# IGFBP2 (Insulin-like growth factor-binding protein 2), Canis lupus

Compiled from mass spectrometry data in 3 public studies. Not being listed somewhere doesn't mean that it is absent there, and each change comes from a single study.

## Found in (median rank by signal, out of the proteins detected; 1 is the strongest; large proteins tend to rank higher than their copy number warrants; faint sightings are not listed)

- cerebrospinal fluid	#55 of 1000 (1 study)
- mammary tumor	#980 of 2000 (1 study)

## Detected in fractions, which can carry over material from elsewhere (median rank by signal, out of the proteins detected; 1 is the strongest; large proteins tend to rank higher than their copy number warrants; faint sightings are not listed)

- cerebrospinal fluid, depleted of abundant proteins	#58 of 1100 (1 study)
- cerebrospinal fluid, SEC fraction 5	#210 of 1200 (1 study)
- cerebrospinal fluid, extracellular vesicles	#250 of 1300 (1 study)

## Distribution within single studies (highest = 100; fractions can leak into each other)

- fractions of cerebrospinal fluid: whole 100, depleted of abundant proteins 94, extracellular vesicles 9, SEC fraction 5 8, down to SEC fraction 4 1

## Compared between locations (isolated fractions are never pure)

- pooled cerebrospinal fluid from dogs | SEC fraction 3 (EV-enriched) vs intact CSF | 10-fold lower (n=3)
- pooled cerebrospinal fluid from dogs | SEC fraction 3 vs SEC fraction 4 | 4.7-fold higher (n=3)
- gastrointestinal mucus from dogs | duodenum vs stomach | quantified only in Stomach (n=2)